Title: cyri GH09096p, Drosophila melanogaster [Q7K1H0]

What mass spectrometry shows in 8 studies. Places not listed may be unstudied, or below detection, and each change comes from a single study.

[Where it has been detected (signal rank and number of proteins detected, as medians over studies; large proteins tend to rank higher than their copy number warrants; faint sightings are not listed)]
- S2R+ cells  no. 2100 of 4200 (1 study)
- midgut  no. 1600 of 2400 (1 study)
- testis  no. 2900 of 5700 (1 study)
- head  no. 2800 of 5300 (3 studies, 1900 to 2900)
- prepupa  no. 3800 of 6900 (1 study)

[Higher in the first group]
- POLγ exonuclease-deficient mtDNA mutator vs tamas wild-type control — fat body of third instar Drosophila melanogaster larvae — 1.5x (n=4)